== Fructose-2,6-bisphosphatase TIGAR (Tigar) in Mus musculus ==

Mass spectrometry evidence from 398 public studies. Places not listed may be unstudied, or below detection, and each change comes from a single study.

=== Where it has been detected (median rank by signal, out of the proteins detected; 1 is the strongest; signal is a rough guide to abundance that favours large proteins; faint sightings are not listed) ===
• rectus femoris muscle [#420 of 2700 (1 study)]
• quadriceps muscle [#490 of 3100 (3 studies, 490 to 670)]
• 1-cell embryo [#480 of 2000 (2 studies, 430 to 530)]
• blastocyst [#710 of 4200 (5 studies, 420 to 960)]
• gastrocnemius muscle [#580 of 2700 (7 studies, 210 to 830)]
• morula [#560 of 2400 (4 studies, 360 to 610)]
• CGR8 cells [#920 of 6000 (1 study)]
• late 2-cell embryo [#860 of 5200 (2 studies, 760 to 970)]
• metaphase II oocytes [#490 of 1600 (1 study)]
• MII oocytes [#910 of 5200 (3 studies, 900 to 1200)]
• triceps brachii muscle [#590 of 2000 (1 study)]
• 8-cell embryo [#570 of 1900 (4 studies, 280 to 640)]
• late 1-cell embryo [#1000 of 5200 (2 studies, 840 to 1200)]
• 2-cell embryo [#650 of 1800 (2 studies, 430 to 870)]
• nucleus accumbens [#1100 of 5400 (1 study)]
• 4-cell embryo [#630 of 1700 (4 studies, 340 to 820)]
• skeletal muscle [#890 of 3200 (14 studies, middle half 520 to 1600)]
• Hepa 1-6 cells [#1400 of 7800 (1 study)]
• soleus muscle [#1100 of 4200 (7 studies, 550 to 1900)]
• peripheral nerve [#930 of 2900 (1 study)]
• tibialis anterior muscle [#770 of 2000 (3 studies, 400 to 1500)]
• pluripotent stem cells [#1500 of 7000 (1 study)]
• left ventricle [#1300 of 4900 (4 studies, 1200 to 1800)]
• full-grown oocytes [#870 of 2200 (1 study)]
• BV-2 cells [#1600 of 6000 (5 studies, 1300 to 2900)]
• RAW264.7 cells (Mus musculus with Streptococcus suis) [#1100 of 2800 (1 study)]
• IMG microglial cells [#1900 of 7700 (2 studies, 1600 to 2200)]
• germinal vesicle oocytes [#1300 of 3800 (2 studies, 440 to 2200)]
• oocytes [#1200 of 2800 (6 studies, 880 to 2500)]
• cancer-associated fibroblasts [#1600 of 5500 (1 study)]
• muscle [#1300 of 3500 (2 studies, 1200 to 1400)]
• oocytes and preimplantation embryos [#1200 of 2600 (1 study)]
• heart left ventricle [#1500 of 4600 (4 studies, 700 to 2800)]
• intestinal crypts [#1500 of 4100 (1 study)]
• embryonic stem cells [#1600 of 4900 (26 studies, middle half 1000 to 1900)]
• heart infarct border zone [#1200 of 2900 (1 study)]
• Pfa1 cells [#1500 of 4100 (1 study)]
• γδT17 cells [#1900 of 6100 (1 study)]
• iKras PDAC cells [#1800 of 5100 (1 study)]
• right ventricle [#1800 of 5000 (2 studies, 1500 to 2100)]
• gastruloids [#1800 of 5000 (1 study)]
• RAW264.7 cells [#1800 of 4900 (5 studies, 390 to 2700)]
• sciatic nerve [#2000 of 5500 (6 studies, 1300 to 3600)]
• heart [#1700 of 3900 (27 studies, middle half 1300 to 2300)]
• spinal cord [#1600 of 3500 (3 studies, 1300 to 1900)]
• LM3 cells [#2100 of 5800 (1 study)]
• cardiomyocytes [#2100 of 5800 (2 studies, 1700 to 2600)]
• spermatogonia [#2200 of 5900 (2 studies, 1900 to 2400)]
• B16-F10 cells [#2500 of 7400 (1 study)]
• testis [#2300 of 6600 (6 studies, 1600 to 4000)]
• neuroblastoma tumor [#2600 of 8200 (2 studies, 2000 to 3300)]
• right atrium [#2200 of 5500 (1 study)]
• left atrium [#2200 of 5500 (1 study)]
• pancreatic islets [#2800 of 8400 (3 studies, 2200 to 3000)]
• Th17 cells [#1700 of 3100 (1 study)]
• C2C12 myotubes [#1800 of 3600 (1 study)]
• dentate gyrus [#2100 of 4700 (1 study)]
• immortalized macrophages [#2100 of 4900 (1 study)]
• immortalized bone marrow-derived macrophages [#2100 of 4800 (4 studies, 1800 to 2600)]
• embryo [#2300 of 5400 (2 studies, 1100 to 3400)]
• frontal cortex [#2000 of 4200 (1 study)]
• dorsal root ganglion [#2800 of 7900 (3 studies, 2100 to 3500)]
• spinal cord stem cell cultures [#2800 of 7700 (1 study)]
• cytotoxic T cells [#2600 of 6700 (4 studies, 2100 to 3700)]
• subcutaneous adipose tissue [#2600 of 6200 (2 studies, 1800 to 3500)]
• cortex [#2500 of 5400 (2 studies, 2400 to 2500)]
• Hoxb8-derived macrophages [#2400 of 5100 (2 studies, 2200 to 2700)]
• hippocampus [#2300 of 4800 (23 studies, middle half 2100 to 3200)]
• embryonic cerebral cortex [#2600 of 6200 (2 studies, 2400 to 2900)]
• AML12 cells [#2500 of 5600 (2 studies, 2300 to 2800)]
• retina [#2400 of 4800 (7 studies, 1300 to 4200)]
• corpus callosum [#2400 of 5100 (2 studies, 2100 to 2800)]
• retinal progenitor cells [#2400 of 4700 (1 study)]
• prefrontal cortex [#2700 of 6300 (2 studies, 2300 to 3200)]
• hypothalamus [#3000 of 7100 (3 studies, 2900 to 3200)]
• brain [#2600 of 5500 (26 studies, middle half 2300 to 3100)]
• muscle-tendon junction [#2100 of 3400 (1 study)]
• cultured hippocampal neurons [#2400 of 4400 (1 study)]
• ventral tegmental area [#2000 of 3200 (1 study)]
• bone marrow monocytes [#2300 of 4200 (1 study)]
• CD8+ T cells [#3000 of 6700 (11 studies, middle half 2200 to 3600)]
• small cell lung cancer cells [#2700 of 5700 (1 study)]
• cortical cultures [#2400 of 4200 (1 study)]
• hippocampal neurons [#3100 of 7300 (2 studies)]
• cortical cultures (Mus musculus with Human alphaherpesvirus 1) [#2400 of 4100 (1 study)]
• MIN6 cells [#2800 of 5600 (2 studies, 1600 to 3900)]
• cerebral cortex [#3000 of 6600 (9 studies, middle half 2200 to 4200)]
• intestine [#3400 of 8000 (1 study)]
• alveolar macrophages [#2500 of 4000 (1 study)]
• spermatocytes [#3200 of 7000 (1 study)]
• brown adipose tissue [#3000 of 6000 (4 studies, 2400 to 4100)]
• lung adenocarcinoma cells [#2900 of 5500 (1 study)]
• diaphragm [#3100 of 6100 (1 study)]
• osteoclasts [#2300 of 3400 (1 study)]
• B16 cells [#2900 of 5600 (1 study)]
• bone marrow-derived dendritic cells [#2200 of 3200 (1 study)]
• cultured microglia [#3300 of 7000 (1 study)]
• midbrain [#2800 of 5100 (1 study)]
• hippocampal CA pyramidal cell layer [#2400 of 3800 (1 study)]
• striatum [#3000 of 5400 (6 studies, 2200 to 4300)]
• visceral adipose tissue [#3800 of 8700 (1 study)]
• primary neurons [#3900 of 9200 (1 study)]
• spinal cord macrophages [#3700 of 8400 (1 study)]
• pancreatic cancer cells [#3500 of 7100 (1 study)]
• reprogrammed hepatocytes [#2500 of 3800 (1 study)]
• embryonic fibroblasts [#3400 of 6800 (11 studies, middle half 2900 to 3700)]
• muscle stem cells [#3400 of 6900 (1 study)]
• subcutaneous white adipose tissue [#3500 of 6900 (2 studies, 2800 to 4200)]
• microglia [#3000 of 4900 (2 studies, 1300 to 4600)]
• cardiac outflow tract [#3300 of 6200 (1 study)]
• lung neutrophils [#2800 of 4200 (1 study)]
• cortical neurons [#3400 of 6500 (4 studies, 2400 to 3500)]
• dentate gyrus granule cell layer [#2600 of 3700 (1 study)]
• T cells [#3700 of 7400 (1 study)]
• thalamus [#4000 of 8800 (1 study)]
• primary myoblasts [#3300 of 6000 (1 study)]
• E0771 cells [#3400 of 6000 (1 study)]
• cerebellum [#3500 of 6500 (2 studies, 3100 to 3900)]
• cecum [#2800 of 4200 (1 study)]
• blood progenitor cells [#4000 of 8300 (1 study)]
• AML cells [#3300 of 5600 (1 study)]
• round spermatids [#3400 of 6100 (2 studies, 2600 to 4200)]
• Hoxb8 progenitor cells [#3000 of 4800 (1 study)]
• liver [#3400 of 6000 (25 studies, middle half 3100 to 3900)]
• J774A.1 cells [#3400 of 5900 (1 study)]
• pelvis [#3500 of 6100 (1 study)]
• neural retina [#3600 of 6200 (2 studies, 3500 to 3600)]
• BMA3.1A7 cells [#3400 of 5500 (1 study)]
• CD4+ T cells [#3700 of 6600 (4 studies, 3000 to 4900)]
• colon [#4400 of 8800 (3 studies, 2800 to 7000)]
• bone marrow-derived macrophages [#3900 of 7100 (4 studies, 3100 to 4400)]
• stomach [#4100 of 7700 (3 studies, 2700 to 4300)]
• bEnd.3 cells [#3500 of 5300 (2 studies, 3300 to 3600)]
• thoracic aorta [#4200 of 7900 (1 study)]
• adipose tissue [#3900 of 6500 (1 study)]
• C2C12 cells [#3800 of 6100 (2 studies, 2900 to 4600)]
• embryo head [#4200 of 7400 (1 study)]
• hepatoma cells [#4600 of 8600 (1 study)]
• pericytes [#3500 of 5000 (1 study)]
• blood myeloid cells [#3900 of 6000 (1 study)]
• activated B cells [#4400 of 7800 (2 studies, 4200 to 4700)]
• forebrain [#4400 of 7600 (1 study)]
• kidney [#4400 of 7400 (5 studies, 3700 to 5700)]
• lung [#4100 of 6300 (7 studies, 2700 to 5900)]
• epididymal white adipose tissue [#4200 of 6700 (2 studies, 3900 to 4600)]
• MutuDC cells [#4100 of 6400 (1 study)]
• hippocampal graft (Homo sapiens with Mus musculus) [#4500 of 7600 (1 study)]
• femur [#4100 of 6200 (1 study)]
• Neuro-2a cells [#4500 of 7200 (2 studies, 4000 to 5100)]
• spleen [#4900 of 8300 (3 studies, 4800 to 5200)]
• pancreas [#4600 of 7400 (2 studies, 4500 to 4800)]
• hematopoietic progenitor cells [#4400 of 6600 (1 study)]
• bone marrow inflammatory monocytes [#4500 of 6700 (1 study)]
• splenic red pulp macrophages [#4500 of 6400 (1 study)]
• lung fibroblasts [#4900 of 7100 (1 study)]
• gonadal white adipocytes [#5000 of 7600 (1 study)]
• ovary [#5200 of 7900 (1 study)]
• Th2 cells [#5000 of 7200 (1 study)]
• intestinal epithelial cells [#5100 of 7300 (1 study)]
• kidney glomerulus [#5600 of 8800 (1 study)]
• glomeruli [#6700 of 9700 (1 study)]

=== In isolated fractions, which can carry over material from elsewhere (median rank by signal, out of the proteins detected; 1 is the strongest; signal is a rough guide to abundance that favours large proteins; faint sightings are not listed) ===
• gastrocnemius muscle, soluble fraction [#420 of 4300 (1 study)]
• embryonic stem cells, nucleus [#760 of 4200 (1 study)]
• skeletal muscle, soluble fraction [#820 of 3100 (1 study)]
• embryonic stem cells, chromatin [#1900 of 7900 (1 study)]
• hippocampus, cytosol [#2200 of 7800 (1 study)]
• cerebral cortex, cytosol [#2300 of 8200 (1 study)]

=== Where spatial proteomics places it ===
• cytoplasm [liver]

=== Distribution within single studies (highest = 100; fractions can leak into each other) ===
• left ventricle 100, right ventricle 80, right atrium 38, left atrium 35
• BV-2 cells 100, cultured microglia 25, microglia 3
• brain 100, liver 59, kidney 52
• skeletal muscle 100, heart 34, stomach 29, bone marrow 26, down to lung 18
• sciatic nerve 100, dorsal spinal cord 77, dorsal root ganglion 55, paw skin 28
• fractions of neural stem cells: cytosol 100, whole 46, nucleus 12

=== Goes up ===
• LPS + IL-4 stimulation vs naive — primary B cells from mouse lymph nodes, activated in culture — 2.8× (n=3)
• activated vs naive — primary B cells from mouse lymph nodes — 5× (n=3)
• LPS and IL-4 (24 h) vs naive — CD19+ B cells sorted from lymph nodes of adult C57BL/6 mice — 1.8× (n=3)
• anti-IgM + anti-CD40 (40 h) vs naive — B cells purified from lymph nodes of adult C57BL/6 mice — 1.9× (n=3)
• anti-IgM + anti-CD40 + IL-4 (40 h) vs naive — B cells purified from lymph nodes of adult C57BL/6 mice — 2.1× (n=3)
• anti-IgM + IL-4 (40 h) vs naive — B cells purified from lymph nodes of adult C57BL/6 mice — 1.8× (n=3)
• blastocyst vs full-grown oocyte — blastocysts from C57BL/6J female x PWK/PhJ male mice, cultured in vitro from 8-cell embryos vs full-grown oocytes of C57BL/6J female mice — 1.6× (n=2)
• CD3/CD28 activation for 24 h vs non-stimulated, empty vector — primary CD4+ T cells from mice transduced with an empty vector — 1.5× (n=4)
• CD3/CD28 activation for 48 h vs non-stimulated, empty vector — primary CD4+ T cells from mice transduced with an empty vector — 2.1× (n=4)
• CD3/CD28 stimulation for 48 h vs not stimulated, Foxk1 knockout — CD8+ T cells from wild-type mice — 2.7× (n=4)
• 2i + LIF medium vs serum + LIF medium — 46C mouse embryonic stem cells — 1.5× (n=2)
• cardiac-specific Cox10 knockout vs wild type — heart of young mice — 1.6× (n=5)
• Pam3CSK4 (100 ng/mL, 6 h) vs untreated — immortalized bone-marrow-derived macrophages from mice — 1.7× (n=3)
• transfected Kdo2-lipid A (1 ng/mL, 24 h) vs untreated — immortalized bone-marrow-derived macrophages from mice — 1.6× (n=3)
• Pam3CSK4 priming then transfected Kdo2-lipid A vs untreated — immortalized bone-marrow-derived macrophages from mice — 1.7× (n=3)
• Pam3CSK4 priming then transfected lipid IVa vs untreated — immortalized bone-marrow-derived macrophages from mice — 1.6× (n=3)
• LPS (24 h) vs untreated — immortalized mouse macrophages (wild type) — 1.9× (n=3)
• 4 weeks vs 1 week of age — liver of C57BL/6J mice — 1.8× (n=10)
• hepatocyte-specific Atg7 knockout vs control — cytoplasmic fraction of livers from 3-month-old C57BL/6 mice — 2.5×
• hepatocyte Atg7 knockout with p62 S351A vs control — cytoplasmic fraction of livers from 3-month-old C57BL/6 mice — 2.1×
• Ndufs4 knockout vs non-targeting control — allograft tumors of mouse melanoma cells grown in C57BL/6 mice — 1.4× (n=4)
• APP NL-G-F knock-in vs wild type, 12 months old — CD11b-positive microglia isolated from cerebrum of mice — 2.6× (n=3)
• CpG vs mock — MutuDC dendritic cell line from mouse — 1.6× (n=3)
• Mettl9 knockout vs wild type — neural stem cells differentiated in culture from mouse E14 embryonic stem cells — 2× (n=3)
• postnatal day 5 vs day 2 — oocytes isolated from mouse ovaries — 2.2× (n=6)
• 14-week-old vs 4-week-old females — sciatic nerve of C57BL/6J mice — 1.6× (n=3)
• 4 weeks vs 1 week of age — spleen of C57BL/6J mice — 1.6× (n=10)
• NHWD870 (4 mg/kg, 3 weeks) vs untreated — testis of six-week-old male C57 mice — 1.5× (n=3)
• pathogenic Th2 (TSLP + anti-GITR) vs classical Th2 polarisation, in HDAC1 knockout cells — in vitro polarised CD4+ T cells from spleen and lymph nodes of mice — 1.4× (n=4)
• high-fat diet vs control diet — visceral white adipose tissue of adult male C57BL/6 mice — 1.6× (n=6)
• high-fat diet in low responders vs control diet — visceral white adipose tissue of adult male C57BL/6 mice — 1.6× (n=6)

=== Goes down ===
• rapamycin vs no rapamycin, both with anti-IgM + anti-CD40 + IL-4 — primary B cells from mouse lymph nodes, activated in culture — 2.5× (n=3)
• quizartinib (24 h) vs untreated — mouse Ba/F3 cells expressing FLT3-ITD with the insertion in the juxtamembrane domain — 1.6× (n=4)
• mTOR inhibitor (5 days) vs normal E4.5 — single pre-implantation mouse embryos — 2× (n=4)
• Zbed6 knockout vs wild type — C2C12 mouse myoblast cells — 2.5×
• CRM12 C. rodentium-attached cells (6 dpi) vs uninfected — EpCAM+ colonic epithelial cells sorted from distal colon of C57BL/6 mice — 1.6× (n=3)
• CYLD-deficient vs wild-type, day 3 of reprogramming — mouse embryonic fibroblasts and early iPSC colonies during reprogramming with Yamanaka factors — 1.7× (n=3)
• CYLD-deficient vs wild-type, day 4 of reprogramming — mouse embryonic fibroblasts and early iPSC colonies during reprogramming with Yamanaka factors — 1.9× (n=3)
• 48 h of epiblast-like cell induction vs untreated — mouse embryonic stem cells (E14TG2a) differentiated towards epiblast-like cells — 2.2× (n=4)
• 72 h of epiblast-like cell induction vs untreated — mouse embryonic stem cells (E14TG2a) differentiated towards epiblast-like cells — 2.4× (n=4)
• serum/LIF steady state vs 2iL ground state — mouse E14Tg2a embryonic stem cells — 2.7× (n=3)
• epiblast-like stem cells (72 h) vs 2iL ground state — mouse E14Tg2a embryonic stem cells — 2.1× (n=3)
• 2iL to serum/LIF for 3 days vs 2iL — mouse E14Tg2a embryonic stem cells — 2.2× (n=3)
• 2iL to serum/LIF for 7 days vs 2iL — mouse E14Tg2a embryonic stem cells — 1.7× (n=3)
• epiblast-like cells (48 h differentiation) vs naive embryonic stem cells, both wild type — epiblast-like cells differentiated for 48 h from mouse J1 embryonic stem cells vs naive mouse J1 embryonic stem cells cultured in 2i/LIF — 5.1× (n=3)
• 72 h vs 0 h — mouse embryonic stem cell-derived gastruloids — 1.8× (n=3)
• 96 h vs 0 h — mouse embryonic stem cell-derived gastruloids — 1.9× (n=3)
• 120 h vs 0 h — mouse embryonic stem cell-derived gastruloids — 2.2× (n=3)
• wild-type Citrobacter rodentium infection vs uninfected — intestinal epithelial cells isolated from the colon of mice — 1.3× (n=2)
• differentiated enterocyte-like state (Wnt inhibition with IWP-2) vs crypt-like state (Wnt stimulation with CHIR99021) — mini-gut organoids grown from mouse Lgr5+ intestinal stem cells in Matrigel — 2.1× (n=3)
• differentiated (Wnt inhibition, IWP-2) vs crypt-like (Wnt stimulation, CHIR99021) — mini-gut organoids grown in Matrigel from mouse Lgr5+ intestinal stem cells — 2.3× (n=3)
• 4F mini-oocytes (day 21) vs in vivo fully grown oocytes — oocyte-like cells (mini-oocytes) induced in culture from mouse embryonic stem cells vs fully grown oocytes collected from ovaries of mice — 4.1× (n=3)
• Pkp2 conditional knockout vs control — right ventricle of mice — 1.5× (n=5)
• zygotene vs leptotene spermatocytes — sorted male germ cells from mouse testis — 1.6× (n=3)

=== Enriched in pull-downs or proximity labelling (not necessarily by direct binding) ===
• astrocyte TurboID pull-down vs tdTomato control pull-down, both LPS-injected — streptavidin pull-downs of biotinylated proteins from cortex of adult mice with astrocyte-specific AAV expression — 3.7× (n=3)
• TurboID-expressing cells vs untransduced cells, both with biotin and PBS — streptavidin pull-downs of biotinylated proteins from BV-2 mouse microglia expressing TurboID alone vs streptavidin pull-downs of biotinylated proteins from untransduced BV-2 mouse microglia — quantified only in TurboID PBS (n=3)
• HRP-coated E. coli phagosome labeling vs unlabeled E. coli control — phagosome lumen proximity-labeling pull-downs from immortalized mouse bone marrow-derived macrophages — quantified only in HRP E. coli (n=3)
• Advillin-Cre TurboID vs Cre-negative control, both given biotin water — streptavidin pull-downs from plantar paw skin of adult mice fed biotin water — 6× (n=9)
• neurofascin-155-TurboID proximity labelling vs no-TurboID control — streptavidin pull-downs from sternocleidomastoid muscle of biotin-injected mice — quantified only in Nfasc-TurboID (n=2)

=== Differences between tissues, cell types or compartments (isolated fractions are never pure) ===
• CD11b-high vs CD11b-low precursors, both from control mice — Mus musculus bone marrow monocytes — quantified only in hOCP control (n=4)
• isolated brain endothelial cells vs full brain tissue — Mus musculus — 3.8× lower (n=4)
• BFP-positive vs reporter-negative cells — FACS-sorted cells from mouse embryonic stem cell-derived gastruloids — 1.8× higher (n=3)
• kidney vs brain — Mus musculus — 2× lower (n=2)
• left atrium vs left ventricle — heart tissue of mice — 2.7× lower (n=3)
• liver vs brain — Mus musculus — 1.7× lower (n=2)
• lung vs liver, ZT10 — Mus musculus nuclear extract — 2.2× lower (n=3)
• nucleus vs whole cell input — mouse neural stem cells — 3.9× lower (n=4)
• nucleus vs cytosol — mouse neural stem cells — 8.4× lower (n=4)
• right atrium vs right ventricle — heart tissue of mice — 2.1× lower (n=3)

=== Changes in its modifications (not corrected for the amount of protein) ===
• S177 phosphorylation (Q8BZA9): pilocarpine-induced status epilepticus vs mock treatment, both 4 h after, diazepam given to both — hippocampus of adult male C57BL/6N mice — 1.4× higher (n=4)